**LOC100283627 DREPP2 protein in Zea mays**

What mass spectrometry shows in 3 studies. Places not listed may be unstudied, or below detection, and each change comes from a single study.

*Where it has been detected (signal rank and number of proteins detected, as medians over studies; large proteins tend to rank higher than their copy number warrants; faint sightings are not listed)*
leaf: no. 660 of 1500 (1 study)
root: no. 1700 of 5200 (1 study)

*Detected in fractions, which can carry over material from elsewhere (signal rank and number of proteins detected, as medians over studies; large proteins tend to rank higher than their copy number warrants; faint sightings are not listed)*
leaf, depleted of abundant proteins: no. 91 of 2100 (1 study)

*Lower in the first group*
leaves of popcorn maize seedlings of the osmotic-sensitive inbred line 1877-3 | PEG osmotic stress vs control in sensitive line | 4.5x (n=3)